HNRNPA3 (RRM domain-containing protein) in Equus caballus [A0A9L0SG96]

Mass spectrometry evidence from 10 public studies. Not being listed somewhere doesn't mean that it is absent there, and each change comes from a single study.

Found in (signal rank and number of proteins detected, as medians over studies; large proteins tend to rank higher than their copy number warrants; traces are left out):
myofibroblasts; #180 of 3200 (1 study)
endometrium; #160 of 2000 (1 study)
superficial digital flexor tendon; #260 of 4600 (1 study)
common digital extensor tendon; #260 of 3800 (1 study)
deep digital flexor tendon; #330 of 3900 (1 study)
yolk sac fluid; #190 of 660 (1 study)
right atrium; #530 of 3900 (2 studies, 320 to 750)
left ventricle; #590 of 3600 (2 studies, 400 to 770)
articular cartilage; #540 of 3000 (1 study)
dental pulp; #340 of 880 (1 study)
right ventricle; #790 of 4600 (1 study)
synovial fluid; #330 of 670 (1 study)
left atrium; #820 of 3100 (3 studies, 340 to 950)